# Pseudomonas aeruginosa opmD, Probable outer membrane protein

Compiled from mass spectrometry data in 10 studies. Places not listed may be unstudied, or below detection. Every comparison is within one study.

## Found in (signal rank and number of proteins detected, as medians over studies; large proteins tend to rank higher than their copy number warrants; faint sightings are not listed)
• pellicle biofilm | #440 of 1800 (1 study)
• cultured cells | #990 of 3400 (8 studies, middle half 760 to 1200)
• cultured cells (Pseudomonas aeruginosa with Pseudomonas phage WCHPA-P1) | #2000 of 3400 (1 study)

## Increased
• hydrogen peroxide (2 h) vs untreated 2 h control — Pseudomonas aeruginosa clinical isolate LESB58 grown in cation-adjusted Mueller-Hinton broth — 3.1× (n=4)
• carbenicillin (4 h) vs untreated 4 h control — Pseudomonas aeruginosa clinical isolate LESB58 grown in cation-adjusted Mueller-Hinton broth — 4.2× (n=4)

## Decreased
• SsoPox W263I lactonase vs inactive SsoPox 5A8 — Pseudomonas aeruginosa PA14 cultures — 5.3× (n=4)
• GcL lactonase vs inactive SsoPox 5A8 — Pseudomonas aeruginosa PA14 cultures — 6× (n=4)
• SsoPox W263I plus GcL lactonases vs inactive SsoPox 5A8 — Pseudomonas aeruginosa PA14 cultures — 4.4× (n=4)
• oxaborole-resistant mutant 5 vs wild type — Pseudomonas aeruginosa cultured in LB medium to early stationary phase — 11× (n=4)
• oxaborole-resistant mutant 7 vs wild type — Pseudomonas aeruginosa cultured in LB medium to early stationary phase — 11× (n=4)
• nutrient-replete growth vs 48 h nitrogen starvation — Pseudomonas aeruginosa UCBPP-PA14 cells in MOPS minimal medium — 17× (n=4)